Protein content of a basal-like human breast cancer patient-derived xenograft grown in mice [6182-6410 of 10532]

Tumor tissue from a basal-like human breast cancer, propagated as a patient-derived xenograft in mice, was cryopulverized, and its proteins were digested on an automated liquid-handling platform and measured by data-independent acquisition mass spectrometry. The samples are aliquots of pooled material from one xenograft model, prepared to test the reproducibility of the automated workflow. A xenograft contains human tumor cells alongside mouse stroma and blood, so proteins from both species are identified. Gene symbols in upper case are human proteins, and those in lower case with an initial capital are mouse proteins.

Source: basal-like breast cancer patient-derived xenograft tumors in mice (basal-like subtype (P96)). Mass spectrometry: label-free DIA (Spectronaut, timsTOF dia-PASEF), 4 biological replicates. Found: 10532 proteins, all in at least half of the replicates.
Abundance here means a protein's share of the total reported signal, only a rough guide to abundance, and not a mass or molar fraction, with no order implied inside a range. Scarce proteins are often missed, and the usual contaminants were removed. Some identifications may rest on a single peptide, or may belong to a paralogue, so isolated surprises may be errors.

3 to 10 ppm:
{"gene": "Aars1", "description": "Alanine--tRNA ligase, cytoplasmic", "organism": "Mus musculus"}
{"gene": "Actl6a", "description": "Actin-like protein 6A", "organism": "Mus musculus"}
{"gene": "ACTL8", "description": "Actin-like protein 8", "organism": "Homo sapiens"}
{"gene": "ADAMTS15", "description": "A disintegrin and metalloproteinase with thrombospondin motifs 15", "organism": "Homo sapiens"}
{"gene": "ADAT3", "description": "Probable inactive tRNA-specific adenosine deaminase-like protein 3", "organism": "Homo sapiens"}
{"gene": "ADCK1", "description": "AarF domain-containing protein kinase 1", "organism": "Homo sapiens"}
{"gene": "ADCK5", "description": "Uncharacterized aarF domain-containing protein kinase 5", "organism": "Homo sapiens"}
{"gene": "Adprs", "description": "ADP-ribosylhydrolase ARH3", "organism": "Mus musculus"}
{"gene": "AGPAT3", "description": "1-acyl-sn-glycerol-3-phosphate acyltransferase gamma", "organism": "Homo sapiens"}
{"gene": "AK6", "description": "Adenylate kinase isoenzyme 6", "organism": "Homo sapiens"}
{"gene": "ALKBH2", "description": "DNA oxidative demethylase ALKBH2", "organism": "Homo sapiens"}
{"gene": "Ankfy1", "description": "Rabankyrin-5", "organism": "Mus musculus"}
{"gene": "ANKRD22", "description": "Ankyrin repeat domain-containing protein 22", "organism": "Homo sapiens"}
{"gene": "ANKRD49", "description": "Ankyrin repeat domain-containing protein 49", "organism": "Homo sapiens"}
{"gene": "Arb2a", "description": "Cotranscriptional regulator ARB2A", "organism": "Mus musculus"}
{"gene": "Arfgap2", "description": "ADP-ribosylation factor GTPase-activating protein 2", "organism": "Mus musculus"}
{"gene": "ARHGAP12", "description": "Rho GTPase-activating protein 12", "organism": "Homo sapiens"}
{"gene": "ARHGAP8", "description": "Rho GTPase-activating protein 8", "organism": "Homo sapiens"}
{"gene": "ARMH3", "description": "Armadillo-like helical domain-containing protein 3", "organism": "Homo sapiens"}
{"gene": "Atad3a", "description": "ATPase family AAA domain-containing protein 3A", "organism": "Mus musculus"}
{"gene": "ATAT1", "description": "Alpha-tubulin N-acetyltransferase 1", "organism": "Homo sapiens"}
{"gene": "Atp2a2", "description": "Sarcoplasmic/endoplasmic reticulum calcium ATPase 2", "organism": "Mus musculus"}
{"gene": "Atp5f1a", "description": "ATP synthase F(1) complex subunit alpha, mitochondrial", "organism": "Mus musculus"}
{"gene": "Atxn2l", "description": "Ataxin-2-like protein", "organism": "Mus musculus"}
{"gene": "CANT1", "description": "Soluble calcium-activated nucleotidase 1", "organism": "Homo sapiens"}
{"gene": "CAP2", "description": "Adenylyl cyclase-associated protein 2", "organism": "Homo sapiens"}
{"gene": "Cbfb", "description": "Core-binding factor subunit beta", "organism": "Mus musculus"}
{"gene": "CCDC120", "description": "Coiled-coil domain-containing protein 120", "organism": "Homo sapiens"}
{"gene": "Cd163", "description": "Scavenger receptor cysteine-rich type 1 protein M130", "organism": "Mus musculus"}
{"gene": "CD59", "description": "CD59 glycoprotein", "organism": "Homo sapiens"}
{"gene": "Cdc27", "description": "Cell division cycle protein 27 homolog", "organism": "Mus musculus"}
{"gene": "Cdc42ep2", "description": "Cdc42 effector protein 2", "organism": "Mus musculus"}
{"gene": "CDS1", "description": "Phosphatidate cytidylyltransferase 1", "organism": "Homo sapiens"}
{"gene": "CHAC2", "description": "Glutathione-specific gamma-glutamylcyclotransferase 2", "organism": "Homo sapiens"}
{"gene": "CLEC16A", "description": "Protein CLEC16A", "organism": "Homo sapiens"}
{"gene": "Cmpk1", "description": "UMP-CMP kinase", "organism": "Mus musculus"}
{"gene": "Cnpy4", "description": "Protein canopy homolog 4", "organism": "Mus musculus"}
{"gene": "Coasy", "description": "Bifunctional coenzyme A synthase", "organism": "Mus musculus"}
{"gene": "Commd1", "description": "COMM domain-containing protein 1", "organism": "Mus musculus"}
{"gene": "COP1", "description": "E3 ubiquitin-protein ligase COP1", "organism": "Homo sapiens"}
{"gene": "Crp", "description": "C-reactive protein", "organism": "Mus musculus"}
{"gene": "Cryl1", "description": "Lambda-crystallin homolog", "organism": "Mus musculus"}
{"gene": "CSNK1D", "description": "Casein kinase I isoform delta", "organism": "Homo sapiens"}
{"gene": "CTSF", "description": "Cathepsin F", "organism": "Homo sapiens"}
{"gene": "CTSH", "description": "Pro-cathepsin H", "organism": "Homo sapiens"}
{"gene": "Cul4a", "description": "Cullin-4A", "organism": "Mus musculus"}
{"gene": "Dcxr", "description": "L-xylulose reductase", "organism": "Mus musculus"}
{"gene": "DENND1A", "description": "DENN domain-containing protein 1A", "organism": "Homo sapiens"}
{"gene": "DGLUCY", "description": "D-glutamate cyclase, mitochondrial", "organism": "Homo sapiens"}
{"gene": "Dhfr", "description": "Dihydrofolate reductase", "organism": "Mus musculus"}
{"gene": "DHX35", "description": "Probable ATP-dependent RNA helicase DHX35", "organism": "Homo sapiens"}
{"gene": "DNAJC14", "description": "DnaJ homolog subfamily C member 14", "organism": "Homo sapiens"}
{"gene": "DPH6", "description": "Diphthine--ammonia ligase", "organism": "Homo sapiens"}
{"gene": "Dpp3", "description": "Dipeptidyl peptidase 3", "organism": "Mus musculus"}
{"gene": "Dusp3", "description": "Dual specificity protein phosphatase 3", "organism": "Mus musculus"}
{"gene": "Edc4", "description": "Enhancer of mRNA-decapping protein 4", "organism": "Mus musculus"}
{"gene": "Eef1e1", "description": "Eukaryotic translation elongation factor 1 epsilon-1", "organism": "Mus musculus"}
{"gene": "EHBP1", "description": "EH domain-binding protein 1", "organism": "Homo sapiens"}
{"gene": "Eif2s1", "description": "Eukaryotic translation initiation factor 2 subunit 1", "organism": "Mus musculus"}
{"gene": "ELF1", "description": "ETS-related transcription factor Elf-1", "organism": "Homo sapiens"}
{"gene": "EMC10", "description": "ER membrane protein complex subunit 10", "organism": "Homo sapiens"}
{"gene": "Eml2", "description": "Echinoderm microtubule-associated protein-like 2", "organism": "Mus musculus"}
{"gene": "EML3", "description": "Echinoderm microtubule-associated protein-like 3", "organism": "Homo sapiens"}
{"gene": "FADS1", "description": "Acyl-CoA (8-3)-desaturase", "organism": "Homo sapiens"}
{"gene": "FAM120B", "description": "Constitutive coactivator of peroxisome proliferator-activated receptor gamma", "organism": "Homo sapiens"}
{"gene": "FBXO11", "description": "F-box only protein 11", "organism": "Homo sapiens"}
{"gene": "Fcer1g", "description": "High affinity immunoglobulin epsilon receptor subunit gamma", "organism": "Mus musculus"}
{"gene": "FDX2", "description": "Ferredoxin-2, mitochondrial", "organism": "Homo sapiens"}
{"gene": "FILIP1L", "description": "Filamin A-interacting protein 1-like", "organism": "Homo sapiens"}
{"gene": "Flt1", "description": "Vascular endothelial growth factor receptor 1", "organism": "Mus musculus"}
{"gene": "FOLH1", "description": "Glutamate carboxypeptidase 2", "organism": "Homo sapiens"}
{"gene": "GALNT6", "description": "Polypeptide N-acetylgalactosaminyltransferase 6", "organism": "Homo sapiens"}
{"gene": "GNB1L", "description": "Guanine nucleotide-binding protein subunit beta-like protein 1", "organism": "Homo sapiens"}
{"gene": "GRN", "description": "Progranulin", "organism": "Homo sapiens"}
{"gene": "GSKIP", "description": "GSK3B-interacting protein", "organism": "Homo sapiens"}
{"gene": "Gstt1", "description": "Glutathione S-transferase theta-1", "organism": "Mus musculus"}
{"gene": "HDAC4", "description": "Histone deacetylase 4", "organism": "Homo sapiens"}
{"gene": "HELZ2", "description": "3'-5' exoribonuclease HELZ2", "organism": "Homo sapiens"}
{"gene": "Hmox2", "description": "Heme oxygenase 2", "organism": "Mus musculus"}
{"gene": "HOMEZ", "description": "Homeobox and leucine zipper protein Homez", "organism": "Homo sapiens"}
{"gene": "HSD17B4", "description": "Peroxisomal multifunctional enzyme type 2", "organism": "Homo sapiens"}
{"gene": "ICMT", "description": "Protein-S-isoprenylcysteine O-methyltransferase", "organism": "Homo sapiens"}
{"gene": "IFT172", "description": "Intraflagellar transport protein 172 homolog", "organism": "Homo sapiens"}
{"gene": "IFT56", "description": "Intraflagellar transport protein 56", "organism": "Homo sapiens"}
{"gene": "Igbp1", "description": "Immunoglobulin-binding protein 1", "organism": "Mus musculus"}
{"gene": "IGFBP7", "description": "Insulin-like growth factor-binding protein 7", "organism": "Homo sapiens"}
{"gene": "Il1rap", "description": "Interleukin-1 receptor accessory protein", "organism": "Mus musculus"}
{"gene": "IMPACT", "description": "Protein IMPACT", "organism": "Homo sapiens"}
{"gene": "ING3", "description": "Inhibitor of growth protein 3", "organism": "Homo sapiens"}
{"gene": "INO80C", "description": "INO80 complex subunit C", "organism": "Homo sapiens"}
{"gene": "INPP5J", "description": "Phosphatidylinositol 4,5-bisphosphate 5-phosphatase A", "organism": "Homo sapiens"}
{"gene": "INTS2", "description": "Integrator complex subunit 2", "organism": "Homo sapiens"}
{"gene": "ITGB6", "description": "Integrin beta-6", "organism": "Homo sapiens"}
{"gene": "JADE3", "description": "Protein Jade-3", "organism": "Homo sapiens"}
{"gene": "KANK2", "description": "KN motif and ankyrin repeat domain-containing protein 2", "organism": "Homo sapiens"}
{"gene": "KHNYN", "description": "Protein KHNYN", "organism": "Homo sapiens"}
{"gene": "Khsrp", "description": "Far upstream element-binding protein 2", "organism": "Mus musculus"}
{"gene": "KNSTRN", "description": "Small kinetochore-associated protein", "organism": "Homo sapiens"}
{"gene": "Lap3", "description": "Cytosol aminopeptidase", "organism": "Mus musculus"}
{"gene": "Lcat", "description": "Phosphatidylcholine-sterol acyltransferase", "organism": "Mus musculus"}
{"gene": "LETMD1", "description": "LETM1 domain-containing protein 1", "organism": "Homo sapiens"}
{"gene": "LIN54", "description": "Protein lin-54 homolog", "organism": "Homo sapiens"}
{"gene": "Lman2l", "description": "VIP36-like protein", "organism": "Mus musculus"}
{"gene": "Loxl1", "description": "Lysyl oxidase homolog 1", "organism": "Mus musculus"}
{"gene": "LRRC14", "description": "Leucine-rich repeat-containing protein 14", "organism": "Homo sapiens"}
{"gene": "Lrrc59", "description": "Leucine-rich repeat-containing protein 59", "organism": "Mus musculus"}
{"gene": "Lyn", "description": "Tyrosine-protein kinase Lyn", "organism": "Mus musculus"}
{"gene": "MAGI1", "description": "Membrane-associated guanylate kinase, WW and PDZ domain-containing protein 1", "organism": "Homo sapiens"}
{"gene": "MAN1B1", "description": "Endoplasmic reticulum mannosyl-oligosaccharide 1,2-alpha-mannosidase", "organism": "Homo sapiens"}
{"gene": "MDP1", "description": "Magnesium-dependent phosphatase 1", "organism": "Homo sapiens"}
{"gene": "ME1", "description": "NADP-dependent malic enzyme", "organism": "Homo sapiens"}
{"gene": "MED13", "description": "Mediator of RNA polymerase II transcription subunit 13", "organism": "Homo sapiens"}
{"gene": "MFSD10", "description": "Major facilitator superfamily domain-containing protein 10", "organism": "Homo sapiens"}
{"gene": "MICU1", "description": "Calcium uptake protein 1, mitochondrial", "organism": "Homo sapiens"}
{"gene": "MICU2", "description": "Calcium uptake protein 2, mitochondrial", "organism": "Homo sapiens"}
{"gene": "MIER1", "description": "Mesoderm induction early response protein 1", "organism": "Homo sapiens"}
{"gene": "MINDY1", "description": "Ubiquitin carboxyl-terminal hydrolase MINDY-1", "organism": "Homo sapiens"}
{"gene": "MIX23", "description": "Protein MIX23", "organism": "Homo sapiens"}
{"gene": "MLST8", "description": "Target of rapamycin complex subunit LST8", "organism": "Homo sapiens"}
{"gene": "MMP14", "description": "Matrix metalloproteinase-14", "organism": "Homo sapiens"}
{"gene": "Mrc2", "description": "C-type mannose receptor 2", "organism": "Mus musculus"}
{"gene": "MTSS2", "description": "Protein MTSS 2", "organism": "Homo sapiens"}
{"gene": "Myot", "description": "Myotilin", "organism": "Mus musculus"}
{"gene": "NAB2", "description": "NGFI-A-binding protein 2", "organism": "Homo sapiens"}
{"gene": "NADSYN1", "description": "Glutamine-dependent NAD(+) synthetase", "organism": "Homo sapiens"}
{"gene": "Naxd", "description": "ATP-dependent (S)-NAD(P)H-hydrate dehydratase", "organism": "Mus musculus"}
{"gene": "Ncbp2", "description": "Nuclear cap-binding protein subunit 2", "organism": "Mus musculus"}
{"gene": "NDUFA1", "description": "NADH dehydrogenase [ubiquinone] 1 alpha subcomplex subunit 1", "organism": "Homo sapiens"}
{"gene": "Ndufa9", "description": "NADH dehydrogenase [ubiquinone] 1 alpha subcomplex subunit 9, mitochondrial", "organism": "Mus musculus"}
{"gene": "NDUFAF5", "description": "Arginine-hydroxylase NDUFAF5, mitochondrial", "organism": "Homo sapiens"}
{"gene": "NF1", "description": "Neurofibromin", "organism": "Homo sapiens"}
{"gene": "NGRN", "description": "Neugrin", "organism": "Homo sapiens"}
{"gene": "Nmral1", "description": "NmrA-like family domain-containing protein 1", "organism": "Mus musculus"}
{"gene": "NRG1", "description": "Pro-neuregulin-1, membrane-bound isoform", "organism": "Homo sapiens"}
{"gene": "NSMCE1", "description": "Non-structural maintenance of chromosomes element 1 homolog", "organism": "Homo sapiens"}
{"gene": "OGFRL1", "description": "Opioid growth factor receptor-like protein 1", "organism": "Homo sapiens"}
{"gene": "PACS1", "description": "Phosphofurin acidic cluster sorting protein 1", "organism": "Homo sapiens"}
{"gene": "PAN3", "description": "PAN2-PAN3 deadenylation complex subunit PAN3", "organism": "Homo sapiens"}
{"gene": "Parp3", "description": "Protein mono-ADP-ribosyltransferase PARP3", "organism": "Mus musculus"}
{"gene": "PCBD2", "description": "Pterin-4-alpha-carbinolamine dehydratase 2", "organism": "Homo sapiens"}
{"gene": "PDE4DIP", "description": "Myomegalin", "organism": "Homo sapiens"}
{"gene": "Pdgfrb", "description": "Platelet-derived growth factor receptor beta", "organism": "Mus musculus"}
{"gene": "PDLIM7", "description": "PDZ and LIM domain protein 7", "organism": "Homo sapiens"}
{"gene": "PDSS1", "description": "All trans-polyprenyl-diphosphate synthase PDSS1", "organism": "Homo sapiens"}
{"gene": "PDZD11", "description": "PDZ domain-containing protein 11", "organism": "Homo sapiens"}
{"gene": "PECR", "description": "Peroxisomal trans-2-enoyl-CoA reductase", "organism": "Homo sapiens"}
{"gene": "PHLDA2", "description": "Pleckstrin homology-like domain family A member 2", "organism": "Homo sapiens"}
{"gene": "PHYHD1", "description": "Phytanoyl-CoA dioxygenase domain-containing protein 1", "organism": "Homo sapiens"}
{"gene": "Pih1d1", "description": "PIH1 domain-containing protein 1", "organism": "Mus musculus"}
{"gene": "PIK3R1", "description": "Phosphatidylinositol 3-kinase regulatory subunit alpha", "organism": "Homo sapiens"}
{"gene": "PLGRKT", "description": "Plasminogen receptor (KT)", "organism": "Homo sapiens"}
{"gene": "Polr2e", "description": "DNA-directed RNA polymerases I, II, and III subunit RPABC1", "organism": "Mus musculus"}
{"gene": "PPM1L", "description": "Protein phosphatase 1L", "organism": "Homo sapiens"}
{"gene": "PPP1R12C", "description": "Protein phosphatase 1 regulatory subunit 12C", "organism": "Homo sapiens"}
{"gene": "Ppp1r18", "description": "Phostensin", "organism": "Mus musculus"}
{"gene": "Ppp5c", "description": "Serine/threonine-protein phosphatase 5", "organism": "Mus musculus"}
{"gene": "PRODH", "description": "Proline dehydrogenase 1, mitochondrial", "organism": "Homo sapiens"}
{"gene": "Psmb7", "description": "Proteasome subunit beta type-7", "organism": "Mus musculus"}
{"gene": "Psmc3", "description": "26S proteasome regulatory subunit 6A", "organism": "Mus musculus"}
{"gene": "Psmd8", "description": "26S proteasome non-ATPase regulatory subunit 8", "organism": "Mus musculus"}
{"gene": "Psme2", "description": "Proteasome activator complex subunit 2", "organism": "Mus musculus"}
{"gene": "Ptgr1", "description": "Prostaglandin reductase 1", "organism": "Mus musculus"}
{"gene": "Q8R3Y5", "description": "Uncharacterized protein C19orf47 homolog", "organism": "Mus musculus"}
{"gene": "RAB27B", "description": "Ras-related protein Rab-27B", "organism": "Homo sapiens"}
{"gene": "Rab5c", "description": "Ras-related protein Rab-5C", "organism": "Mus musculus"}
{"gene": "Rcc1", "description": "Regulator of chromosome condensation", "organism": "Mus musculus"}
{"gene": "REPIN1", "description": "DNA-binding protein REPIN1", "organism": "Homo sapiens"}
{"gene": "RHBDD3", "description": "Rhomboid domain-containing protein 3", "organism": "Homo sapiens"}
{"gene": "RHPN2", "description": "Rhophilin-2", "organism": "Homo sapiens"}
{"gene": "Rida", "description": "2-iminobutanoate/2-iminopropanoate deaminase", "organism": "Mus musculus"}
{"gene": "RIOK3", "description": "Serine/threonine-protein kinase RIO3", "organism": "Homo sapiens"}
{"gene": "RLF", "description": "Zinc finger protein Rlf", "organism": "Homo sapiens"}
{"gene": "RNF169", "description": "E3 ubiquitin-protein ligase RNF169", "organism": "Homo sapiens"}
{"gene": "SAC3D1", "description": "SAC3 domain-containing protein 1", "organism": "Homo sapiens"}
{"gene": "SAG", "description": "S-arrestin", "organism": "Homo sapiens"}
{"gene": "SASH1", "description": "SAM and SH3 domain-containing protein 1", "organism": "Homo sapiens"}
{"gene": "SCAMP4", "description": "Secretory carrier-associated membrane protein 4", "organism": "Homo sapiens"}
{"gene": "Scly", "description": "Selenocysteine lyase", "organism": "Mus musculus"}
{"gene": "SEMA4B", "description": "Semaphorin-4B", "organism": "Homo sapiens"}
{"gene": "SENP8", "description": "Sentrin-specific protease 8", "organism": "Homo sapiens"}
{"gene": "Sephs1", "description": "Selenide, water dikinase 1", "organism": "Mus musculus"}
{"gene": "SLC17A5", "description": "Sialin", "organism": "Homo sapiens"}
{"gene": "SLC4A2", "description": "Anion exchange protein 2", "organism": "Homo sapiens"}
{"gene": "Slfn5", "description": "Schlafen family member 5", "organism": "Mus musculus"}
{"gene": "Smc2", "description": "Structural maintenance of chromosomes protein 2", "organism": "Mus musculus"}
{"gene": "SMC5", "description": "Structural maintenance of chromosomes protein 5", "organism": "Homo sapiens"}
{"gene": "SMG9", "description": "Nonsense-mediated mRNA decay factor SMG9", "organism": "Homo sapiens"}
{"gene": "SNTA1", "description": "Alpha-1-syntrophin", "organism": "Homo sapiens"}
{"gene": "SP100", "description": "Nuclear autoantigen Sp-100", "organism": "Homo sapiens"}
{"gene": "SPATA20", "description": "Spermatogenesis-associated protein 20", "organism": "Homo sapiens"}
{"gene": "SPG21", "description": "Maspardin", "organism": "Homo sapiens"}
{"gene": "SPINT2", "description": "Kunitz-type protease inhibitor 2", "organism": "Homo sapiens"}
{"gene": "SPTY2D1", "description": "Protein SPT2 homolog", "organism": "Homo sapiens"}
{"gene": "Srpx2", "description": "Sushi repeat-containing protein SRPX2", "organism": "Mus musculus"}
{"gene": "SULT1A3/SULT1A4", "description": "Sulfotransferase 1A3", "organism": "Homo sapiens"}
{"gene": "SURF2", "description": "Surfeit locus protein 2", "organism": "Homo sapiens"}
{"gene": "TAF5", "description": "Transcription initiation factor TFIID subunit 5", "organism": "Homo sapiens"}
{"gene": "TAF6L", "description": "TAF6-like RNA polymerase II p300/CBP-associated factor-associated factor 65 kDa subunit 6L", "organism": "Homo sapiens"}
{"gene": "Tap1", "description": "Antigen peptide transporter 1", "organism": "Mus musculus"}
{"gene": "Tcof1", "description": "Treacle protein", "organism": "Mus musculus"}
{"gene": "TFEB", "description": "Transcription factor EB", "organism": "Homo sapiens"}
{"gene": "THAP12", "description": "52 kDa repressor of the inhibitor of the protein kinase", "organism": "Homo sapiens"}
{"gene": "Tjp1", "description": "Tight junction protein 1", "organism": "Mus musculus"}
{"gene": "Tk2", "description": "Thymidine kinase 2, mitochondrial", "organism": "Mus musculus"}
{"gene": "TNK1", "description": "Non-receptor tyrosine-protein kinase TNK1", "organism": "Homo sapiens"}
{"gene": "TRAF4", "description": "TNF receptor-associated factor 4", "organism": "Homo sapiens"}
{"gene": "Trappc2", "description": "Trafficking protein particle complex subunit 2", "organism": "Mus musculus"}
{"gene": "TRIM4", "description": "E3 ubiquitin-protein ligase TRIM4", "organism": "Homo sapiens"}
{"gene": "Ttc39a", "description": "Tetratricopeptide repeat protein 39A", "organism": "Mus musculus"}
{"gene": "TYK2", "description": "Non-receptor tyrosine-protein kinase TYK2", "organism": "Homo sapiens"}
{"gene": "UACA", "description": "Uveal autoantigen with coiled-coil domains and ankyrin repeats", "organism": "Homo sapiens"}
{"gene": "Uap1", "description": "UDP-N-acetylhexosamine pyrophosphorylase", "organism": "Mus musculus"}
{"gene": "Ube4b", "description": "Ubiquitin conjugation factor E4 B", "organism": "Mus musculus"}
{"gene": "UBN2", "description": "Ubinuclein-2", "organism": "Homo sapiens"}
{"gene": "UBOX5", "description": "RING finger protein 37", "organism": "Homo sapiens"}
{"gene": "VHL", "description": "von Hippel-Lindau disease tumor suppressor", "organism": "Homo sapiens"}
{"gene": "Vma22", "description": "Vacuolar ATPase assembly protein VMA22", "organism": "Mus musculus"}
{"gene": "VMA22", "description": "Vacuolar ATPase assembly protein VMA22", "organism": "Homo sapiens"}
{"gene": "Vps13c", "description": "Intermembrane lipid transfer protein VPS13C", "organism": "Mus musculus"}
{"gene": "Vps26c", "description": "Vacuolar protein sorting-associated protein 26C", "organism": "Mus musculus"}
{"gene": "Vps35", "description": "Vacuolar protein sorting-associated protein 35", "organism": "Mus musculus"}
{"gene": "Washc4", "description": "WASH complex subunit 4", "organism": "Mus musculus"}
{"gene": "WDSUB1", "description": "WD repeat, SAM and U-box domain-containing protein 1", "organism": "Homo sapiens"}
{"gene": "Yars1", "description": "Tyrosine--tRNA ligase, cytoplasmic", "organism": "Mus musculus"}
{"gene": "Ywhaq", "description": "14-3-3 protein theta", "organism": "Mus musculus"}
{"gene": "ZBTB21", "description": "Zinc finger and BTB domain-containing protein 21", "organism": "Homo sapiens"}
{"gene": "ZC3H13", "description": "Zinc finger CCCH domain-containing protein 13", "organism": "Homo sapiens"}
{"gene": "ZCRB1", "description": "Zinc finger CCHC-type and RNA-binding motif-containing protein 1", "organism": "Homo sapiens"}
{"gene": "ZNF362", "description": "Zinc finger protein 362", "organism": "Homo sapiens"}